GLIPR2 (GLI pathosis related 2), Equus caballus

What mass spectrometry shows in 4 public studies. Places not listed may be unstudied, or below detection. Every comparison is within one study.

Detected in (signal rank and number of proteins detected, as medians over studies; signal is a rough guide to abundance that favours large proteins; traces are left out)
- superficial digital flexor tendon	#400 of 4600 (1 study)
- common digital extensor tendon	#420 of 3800 (1 study)
- deep digital flexor tendon	#480 of 3900 (1 study)
- myofibroblasts	#850 of 3200 (1 study)
- dental pulp	#580 of 880 (1 study)
- right ventricle	#2700 of 4600 (1 study)
- left ventricle	#2800 of 4500 (1 study)
- right atrium	#2900 of 4800 (1 study)
- left atrium	#2900 of 4500 (1 study)